== I79_013268 Cytosol aminopeptidase, Cricetulus griseus ==

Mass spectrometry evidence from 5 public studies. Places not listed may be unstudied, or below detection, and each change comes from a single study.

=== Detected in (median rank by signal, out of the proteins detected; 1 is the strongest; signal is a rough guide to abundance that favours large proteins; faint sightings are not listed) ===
- CHO-K1GS cells  no. 220 of 4700 (1 study)
- CHO-K1 cells  no. 300 of 4400 (3 studies, 200 to 360)

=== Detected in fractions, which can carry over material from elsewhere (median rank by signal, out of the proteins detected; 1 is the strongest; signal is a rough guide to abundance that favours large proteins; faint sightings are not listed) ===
- CHO cells, culture medium  no. 250 of 1400 (1 study)
- CHO cells, subcellular fractions pooled  no. 600 of 4600 (1 study)